# Plasma amino acids in Colombian women with HER2 breast cancer compared with cancer-free women

Blood plasma was collected from newly diagnosed, untreated Colombian women with HER2-type breast cancer and from women without breast cancer confirmed by breast imaging. Amino acids and related small molecules were measured by targeted LC-MS/MS. HER2-type tumours overexpress the HER2 receptor tyrosine kinase and are defined by that receptor rather than by hormone receptors.

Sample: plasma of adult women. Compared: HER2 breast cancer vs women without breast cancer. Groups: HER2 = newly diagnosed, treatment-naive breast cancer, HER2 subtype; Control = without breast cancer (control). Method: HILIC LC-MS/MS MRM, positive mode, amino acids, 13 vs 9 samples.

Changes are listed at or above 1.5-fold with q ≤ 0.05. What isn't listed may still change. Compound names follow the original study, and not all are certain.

Of 18 compounds tested, none was higher and 2 lower in “HER2” than in “Control”.

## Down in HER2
name	fold	replicates_agreeing
Alanine	1.6×	12/13
Sarcosine	1.6×	12/13

Alanine and sarcosine, an N-methylated glycine linked to one-carbon metabolism, are lower in the patients' plasma. The control women form a small group that was not matched to the patients, and plasma amino acids also vary with age, diet and fasting state.